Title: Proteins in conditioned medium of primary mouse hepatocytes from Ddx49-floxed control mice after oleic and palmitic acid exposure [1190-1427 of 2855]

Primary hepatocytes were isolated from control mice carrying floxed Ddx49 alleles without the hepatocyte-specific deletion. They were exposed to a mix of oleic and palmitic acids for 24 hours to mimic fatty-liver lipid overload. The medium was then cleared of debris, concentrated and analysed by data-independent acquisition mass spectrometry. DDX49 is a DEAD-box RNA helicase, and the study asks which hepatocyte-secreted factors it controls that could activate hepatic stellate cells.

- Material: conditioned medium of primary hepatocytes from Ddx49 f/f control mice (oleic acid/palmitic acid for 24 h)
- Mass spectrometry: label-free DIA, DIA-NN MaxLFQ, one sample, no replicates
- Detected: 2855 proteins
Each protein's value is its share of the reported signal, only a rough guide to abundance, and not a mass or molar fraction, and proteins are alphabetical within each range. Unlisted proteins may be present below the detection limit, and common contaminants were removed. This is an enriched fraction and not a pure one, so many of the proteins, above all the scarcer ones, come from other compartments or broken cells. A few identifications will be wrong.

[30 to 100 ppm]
Gene name,Description,Known location
Aadac,Arylacetamide deacetylase,endoplasmic reticulum and microsome membrane
Ablim1,Actin-binding LIM protein 1,cytoplasm and cytoskeleton
Abracl,Costars family protein ABRACL,
Acot2,"Acyl-coenzyme A thioesterase 2, mitochondrial",mitochondrion
Adam10,Disintegrin and metalloproteinase domain-containing protein 10,cell membrane and Golgi
Adss2,Adenylosuccinate synthetase isozyme 2,cytoplasm and mitochondrion
Ago2,Protein argonaute-2,cytoplasm and p-body
Agrn,Agrin,synapse and cell membrane
Akap1,"A-kinase anchor protein 1, mitochondrial",mitochondrion and endoplasmic reticulum
Akap9,A-kinase anchor protein 9,Golgi and cytoplasm
Akr7a2,Aflatoxin B1 aldehyde reductase member 2,mitochondrion and Golgi
Aldh4a1,"Delta-1-pyrroline-5-carboxylate dehydrogenase, mitochondrial",mitochondrion
Angptl3,Angiopoietin-related protein 3,secreted and cell projection
Angptl4,Angiopoietin-related protein 4,secreted and extracellular space
Ank2,Ankyrin-2,cytoplasm and cytoskeleton
Anxa6,Annexin A6,cytoplasm and melanosome
Aox1,Aldehyde oxidase 1,cytoplasm
Ap2a1,AP-2 complex subunit alpha-1,cell membrane and membrane
Apex1,DNA repair nuclease/redox regulator APEX1,nucleus and nucleolus
Apip,Methylthioribulose-1-phosphate dehydratase,cytoplasm
Aplp2,Amyloid beta precursor like protein 2,cell membrane and nucleus
Atp2a2,Sarcoplasmic/endoplasmic reticulum calcium ATPase 2,endoplasmic reticulum and sarcoplasmic reticulum membrane
Atp5f1c,"ATP synthase F(1) complex subunit gamma, mitochondrial",mitochondrion
Atp5f1e,"ATP synthase F(1) complex subunit epsilon, mitochondrial",mitochondrion
B4galt1,"Beta-1,4-galactosyltransferase 1",Golgi and cell membrane
Bag3,BAG family molecular chaperone regulator 3,nucleus and cytoplasm
Bckdha,"2-oxoisovalerate dehydrogenase subunit alpha, mitochondrial",mitochondrion
Bcl2l13,Bcl-2-like protein 13,mitochondrion
Bmp1,Bone morphogenetic protein 1,Golgi and secreted
Bod1l,Biorientation of chromosomes in cell division protein 1-like 1,chromosome
Ca8,Carbonic anhydrase-related protein,
Cacybp,Calcyclin-binding protein,nucleus and cytoplasm
Ccdc158,Coiled-coil domain-containing protein 158,
Ccdc50,Coiled-coil domain-containing protein 50,cytoplasm
Ccn2,CCN family member 2,secreted and extracellular space
Ccs,Copper chaperone for superoxide dismutase,cytoplasm
Cct2,T-complex protein 1 subunit beta,cytoplasm
Cct5,T-complex protein 1 subunit epsilon,cytoplasm and cytoskeleton
Cct6a,T-complex protein 1 subunit zeta,cytoplasm
Cct7,T-complex protein 1 subunit eta,cytoplasm
Cdc25b,M-phase inducer phosphatase 2,cytoplasm and cytoskeleton
Cln5,Bis(monoacylglycero)phosphate synthase CLN5,lysosome and membrane
Cntnap5a,Contactin-associated protein like 5-1,membrane
COA4,"Cytochrome c oxidase assembly factor 4 homolog, mitochondrial",mitochondrion
Col3a1,Collagen alpha-1(III) chain,secreted and extracellular space
Copg1,Coatomer subunit gamma-1,cytoplasm and cytosol
Cops3,COP9 signalosome complex subunit 3,cytoplasm and nucleus
Coro1b,Coronin-1B,cytoplasm and cytoskeleton
Coro1c,Coronin-1C,cell membrane and cell projection
Cpn2,Carboxypeptidase N subunit 2,secreted
Ctso,Cathepsin O,lysosome
Cul4a,Cullin-4A,
Cutc,Copper homeostasis protein cutC homolog,cytoplasm and nucleus
Cyc1,"Cytochrome c1, heme protein, mitochondrial",mitochondrion
Czib,CXXC motif containing zinc binding protein,
Dctpp1,dCTP pyrophosphatase 1,cytoplasm and cytosol
Decr1,"2,4-dienoyl-CoA reductase [(3E)-enoyl-CoA-producing], mitochondrial",mitochondrion
Dhrs11,Dehydrogenase/reductase SDR family member 11,secreted
Dhx15,ATP-dependent RNA helicase DHX15,nucleus and nucleolus
Diablo,Diablo IAP-binding mitochondrial protein,mitochondrion and cytoplasm
Dido1,Death-inducer obliterator 1,cytoplasm and nucleus
Dlg1,Disks large homolog 1,cell membrane and basolateral cell membrane
Dnaja1,DnaJ homolog subfamily A member 1,membrane and cytoplasm
Dnaja3,"DnaJ homolog subfamily A member 3, mitochondrial",mitochondrion and cytoplasm
Dnajb6,DnaJ homolog subfamily B member 6,cytoplasm and perinuclear region
Dnajc1,DnaJ homolog subfamily C member 1,endoplasmic reticulum and nucleus
Dnm1l,Dynamin-1-like protein,cytoplasm and cytosol
Dpp3,Dipeptidyl peptidase 3,cytoplasm and cytosol
Drg1,Developmentally-regulated GTP-binding protein 1,nucleus and cytoplasm
Drg2,Developmentally-regulated GTP-binding protein 2,nucleus and cytoplasm
Dynll1,"Dynein light chain 1, cytoplasmic",cytoplasm and cytoskeleton
Eef1a2,Elongation factor 1-alpha 2,endoplasmic reticulum
Efhd2,EF-hand domain-containing protein D2,membrane raft
Efna1,Ephrin-A1,cell membrane and secreted
Efr3b,Protein EFR3 homolog B,cell membrane and cytoplasm
Ehhadh,Peroxisomal bifunctional enzyme,peroxisome
Eif3d,Eukaryotic translation initiation factor 3 subunit D,cytoplasm
Eif4a1,Eukaryotic initiation factor 4A-I,cytoplasm and perinuclear region
Eif5,Eukaryotic translation initiation factor 5,cytoplasm
Epdr1,Mammalian ependymin-related protein 1,lysosome and secreted
Epha2,Ephrin type-A receptor 2,cell membrane and cell projection
Ephx1,Epoxide hydrolase 1,microsome membrane and endoplasmic reticulum
Fahd1,"Oxaloacetate tautomerase FAHD1, mitochondrial",mitochondrion and cytoplasm
FAM120A,Constitutive coactivator of PPAR-gamma-like protein 1,cytoplasm and cell membrane
Fam3c,Protein FAM3C,secreted and cytoplasmic vesicle
Farsb,Phenylalanine--tRNA ligase beta subunit,cytoplasm
Fen1,Flap endonuclease 1,nucleus and nucleolus
Fip1l1,Pre-mRNA 3'-end-processing factor FIP1,nucleus
Fstl1,Follistatin-related protein 1,secreted
G3bp2,Ras GTPase-activating protein-binding protein 2,cytoplasm and stress granule
Gaa,Lysosomal alpha-glucosidase,lysosome
Gapvd1,GTPase-activating protein and VPS9 domain-containing protein 1,membrane and endosome
Gas6,Growth arrest-specific protein 6,secreted
Gckr,Glucokinase regulatory protein,cytoplasm and nucleus
Gdf15,Growth/differentiation factor 15,secreted
Gemin5,Gem-associated protein 5,nucleus and nucleoplasm
Ggh,Gamma-glutamyl hydrolase,secreted and extracellular space
Glrx5,"Glutaredoxin-related protein 5, mitochondrial",mitochondrion
Gna14,Guanine nucleotide-binding protein subunit alpha-14,
Golga4,Golgin subfamily A member 4,cytoplasm and Golgi
Gosr2,Golgi SNAP receptor complex member 2,Golgi and endoplasmic reticulum
Grb2,Growth factor receptor-bound protein 2,nucleus and cytoplasm
Gsdmd,Gasdermin-D,cytoplasm and cytosol
Gspt1,Eukaryotic peptide chain release factor GTP-binding subunit ERF3A,
Gspt2/Gspt1,Eukaryotic peptide chain release factor GTP-binding subunit ERF3B,cytoplasm
Gstm6,Glutathione S-transferase Mu 6,cytoplasm
Gys2,"Glycogen [starch] synthase, liver",
H2-Q7,"H-2 class I histocompatibility antigen, Q7 alpha chain",membrane
Hamp2/Hamp,Hepcidin-2,secreted
Hdgfl2,Hepatoma-derived growth factor-related protein 2,cytoplasm and nucleus
Hebp1,Heme-binding protein 1,cytoplasm
Hibch,"3-hydroxyisobutyryl-CoA hydrolase, mitochondrial",mitochondrion
Hmgcs1,"Hydroxymethylglutaryl-CoA synthase, cytoplasmic",cytoplasm
Hsd11b1,11-beta-hydroxysteroid dehydrogenase 1,endoplasmic reticulum
Hsd17b1,17-beta-hydroxysteroid dehydrogenase type 1,cytoplasm
Hsd17b8,(3R)-3-hydroxyacyl-CoA dehydrogenase,mitochondrion
Hsph1,Heat shock protein 105 kDa,cytoplasm and nucleus
Hykk,Hydroxylysine kinase,cytoplasm
Ifi27l2b,Interferon alpha-inducible protein 27-like protein 2B,mitochondrion
Igsf8,Immunoglobulin superfamily member 8,cell membrane
Ilf3,Interleukin enhancer-binding factor 3,nucleus and nucleolus
Iqsec1,IQ motif and SEC7 domain-containing protein 1,cytoplasm and nucleus
Itm2b,Integral membrane protein 2B,Golgi and cell membrane
Itpr1,"Inositol 1,4,5-trisphosphate-gated calcium channel ITPR1",endoplasmic reticulum and cytoplasmic vesicle
Jaml,Junctional adhesion molecule-like,cell membrane and cell junction
Kdm4b,Lysine-specific demethylase 4B,nucleus
Kmt2a,Histone-lysine N-methyltransferase 2A,nucleus
Kpnb1,Importin subunit beta-1,cytoplasm and nucleus
Larp4,La-related protein 4,cytoplasm and stress granule
Ldhb,L-lactate dehydrogenase B chain,cytoplasm and mitochondrion
Lgals1,Galectin-1,secreted and extracellular space
Lgals3,Galectin-3,cytoplasm and nucleus
Lin7c,Protein lin-7 homolog C,cell membrane and basolateral cell membrane
Lrrfip1,Leucine-rich repeat flightless-interacting protein 1,nucleus and cytoplasm
Lsr,Lipolysis-stimulated lipoprotein receptor,cell membrane and cell junction
Luzp1,Leucine zipper protein 1,cytoplasm and cytoskeleton
Magoh/Magohb,Protein mago nashi homolog,nucleus and cytoplasm
Man2a1,Alpha-mannosidase 2,Golgi
Mcm2,DNA replication licensing factor MCM2,nucleus and chromosome
Mdp1,Magnesium-dependent phosphatase 1,
Minpp1,Multiple inositol polyphosphate phosphatase 1,endoplasmic reticulum and secreted
Mocs1,Molybdenum cofactor biosynthesis protein 1,
Mov10,Putative helicase MOV-10,cytoplasm and p-body
Mpst,3-mercaptopyruvate sulfurtransferase,cytoplasm and mitochondrion
Mrpl49,Large ribosomal subunit protein mL49,mitochondrion
Mrps22,Small ribosomal subunit protein mS22,mitochondrion
Mtap,S-methyl-5'-thioadenosine phosphorylase,cytoplasm and nucleus
Mtarc1,Mitochondrial amidoxime-reducing component 1,mitochondrion and membrane
Myh11/Myh9,Myosin-11,melanosome and cytoplasm
Myo1c,Unconventional myosin-Ic,cytoplasm and nucleus
Nbea,Neurobeachin,membrane and endomembrane system
Ndufa13,NADH dehydrogenase [ubiquinone] 1 alpha subcomplex subunit 13,mitochondrion and nucleus
Ndufa5,NADH dehydrogenase [ubiquinone] 1 alpha subcomplex subunit 5,mitochondrion
Ndufaf2,NADH dehydrogenase [ubiquinone] 1 alpha subcomplex assembly factor 2,mitochondrion
Necap1,Adaptin ear-binding coat-associated protein 1,cytoplasmic vesicle and clathrin-coated vesicle membrane
Ngly1,Peptide-N(4)-(N-acetyl-beta-glucosaminyl)asparagine amidase,cytoplasm
Nif3l1,NIF3-like protein 1,cytoplasm and nucleus
Npepps,Puromycin-sensitive aminopeptidase,cytoplasm and cytosol
Nucb2,Nucleobindin-2,cytoplasm and perikaryon
Nucks1,Nuclear ubiquitous casein and cyclin-dependent kinase substrate 1,nucleus and chromosome
Opa1,"Dynamin-like GTPase OPA1, mitochondrial",mitochondrion
Pafah1b1,Platelet-activating factor acetylhydrolase IB subunit beta,cytoplasm and cytoskeleton
Pcyox1,Prenylcysteine oxidase 1,lysosome
Pcyt2,Ethanolamine-phosphate cytidylyltransferase,
Pdcd10,Programmed cell death protein 10,cytoplasm and Golgi
Pdcd6,Programmed cell death protein 6,endoplasmic reticulum and cytoplasmic vesicle
Pepd,Xaa-Pro dipeptidase,
Pfdn6,Prefoldin subunit 6,
Pgm3,Phosphoacetylglucosamine mutase,
Pgp,Glycerol-3-phosphate phosphatase,
Phf5a,PHD finger-like domain-containing protein 5A,nucleus
Pi4ka,Phosphatidylinositol 4-kinase alpha,cytoplasm and cell membrane
Pkm,Pyruvate kinase PKM,cytoplasm and nucleus
Plbd1,Phospholipase B-like 1,lysosome
Pls1,Plastin-1,cytoplasm and cell projection
Postn,Periostin,Golgi and secreted
Pphln1,Periphilin-1,nucleus and cytoplasm
Ppm1a,Protein phosphatase 1A,nucleus and cytoplasm
Ppp2ca,Serine/threonine-protein phosphatase 2A catalytic subunit alpha isoform,cytoplasm and nucleus
Ppp5c,Serine/threonine-protein phosphatase 5,nucleus and cytoplasm
Ppt1,Palmitoyl-protein thioesterase 1,lysosome and secreted
Prrc2a,Protein PRRC2A,cytoplasm and nucleus
Psma2,Proteasome subunit alpha type-2,cytoplasm and nucleus
Psmd11,26S proteasome non-ATPase regulatory subunit 11,
Ptbp2,Polypyrimidine tract-binding protein 2,nucleus
Ptprg,Receptor-type tyrosine-protein phosphatase gamma,membrane
Pym1,Partner of Y14 and mago,cytoplasm and nucleus
Rabl3,Rab-like protein 3,
Ran,GTP-binding nuclear protein Ran,nucleus and cytoplasm
Rpl14,Large ribosomal subunit protein eL14,cytoplasm
Rpl18a,Large ribosomal subunit protein eL20,cytoplasm
Rps10,Small ribosomal subunit protein eS10,cytoplasm and nucleus
Rps9,Small ribosomal subunit protein uS4,cytoplasm and nucleus
Runx3,Runt-related transcription factor 3,nucleus and cytoplasm
Ruvbl2,RuvB-like 2,nucleus and nucleoplasm
Saa3,Serum amyloid A-3 protein,secreted
Sar1b,Small COPII coat GTPase SAR1B,endoplasmic reticulum and Golgi
Scfd1,Sec1 family domain-containing protein 1,cytoplasm and endoplasmic reticulum
Scly,Selenocysteine lyase,cytoplasm and cytosol
Scrn2,Secernin-2,
Scrn3,Secernin-3,
Sdc4,Syndecan-4,membrane and secreted
Sec31a,Protein transport protein Sec31A,cytoplasm and cytoplasmic vesicle
Selenof,Selenoprotein F,endoplasmic reticulum
Sephs1,"Selenide, water dikinase 1",cell membrane and nucleus
Sephs2,"Selenide, water dikinase 2",
Serpina11,Serpin A11,secreted
Sf3b5,Splicing factor 3B subunit 5,nucleus
Sh3rf3,E3 ubiquitin-protein ligase SH3RF3,
Slc25a22,Mitochondrial glutamate carrier 1,mitochondrion
Slk,STE20-like serine/threonine-protein kinase,cytoplasm
Sri,Sorcin,cytoplasm and sarcoplasmic reticulum membrane
Srsf6,Serine/arginine-rich splicing factor 6,nucleus
Stbd1,Starch-binding domain-containing protein 1,preautophagosomal structure membrane and endoplasmic reticulum
Strap,Serine-threonine kinase receptor-associated protein,cytoplasm and nucleus
Sucla2,"Succinate--CoA ligase [ADP-forming] subunit beta, mitochondrial",mitochondrion
Tjp2,Tight junction protein 2,cell junction and adherens junction
Tmem214,Transmembrane protein 214,endoplasmic reticulum
Tpd52,Tumor protein D52,
Tpp2,Tripeptidyl-peptidase 2,cytoplasm and nucleus
Trappc3,Trafficking protein particle complex subunit 3,Golgi and endoplasmic reticulum
Triap1,TP53-regulated inhibitor of apoptosis 1,mitochondrion
Tsn,Translin,cytoplasm and nucleus
Tuba4a/Tuba1a/Tuba1c,Tubulin alpha-4A chain,cytoplasm and cytoskeleton
Twf1,Twinfilin-1,cytoplasm and cytoskeleton
U2af2,Splicing factor U2AF 65 kDa subunit,nucleus
Uba1y/Uba1,Ubiquitin-like modifier-activating enzyme 1 Y,
Ube2j1,Ubiquitin-conjugating enzyme E2 J1,endoplasmic reticulum
Ube2k,Ubiquitin-conjugating enzyme E2 K,cytoplasm
Vapb,Vesicle-associated membrane protein-associated protein B,endoplasmic reticulum
Vat1,Synaptic vesicle membrane protein VAT-1 homolog,cytoplasm and mitochondrion
Vnn3,Vascular non-inflammatory molecule 3,cell membrane
Vps13a,Intermembrane lipid transfer protein VPS13A,mitochondrion and endoplasmic reticulum
Wipf1,WAS/WASL-interacting protein family member 1,cytoplasmic vesicle and cytoplasm
Wnt11,Protein Wnt-11,secreted and extracellular space
Yap1,Transcriptional coactivator YAP1,cytoplasm and nucleus
Yme1l1,ATP-dependent zinc metalloprotease YME1L1,mitochondrion
Zfhx4,Zinc finger homeobox protein 4,nucleus